## PC 18:2_22:4

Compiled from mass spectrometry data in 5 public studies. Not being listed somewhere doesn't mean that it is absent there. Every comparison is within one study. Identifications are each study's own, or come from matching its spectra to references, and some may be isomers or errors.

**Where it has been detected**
MCF-7 cells (Homo sapiens)	1 study
A549 cells (Homo sapiens)	1 study
liver (Mus musculus)	1 study
white adipose tissue (Myotis lucifugus)	1 study

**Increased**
bone marrow-derived macrophages differentiated in culture from C57BL/6J mice | TLR3 ligand (48 h) vs untreated | 1.8x (n=4)
liver of adult male mice | chronic 10% CCl4 vs olive oil control | 2x (n=6)

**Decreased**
bone marrow-derived macrophages from male C57BL/6J mice | TLR4 ligand (48 h) vs no ligand, both preloaded with acetylated LDL | 2.4x (n=4)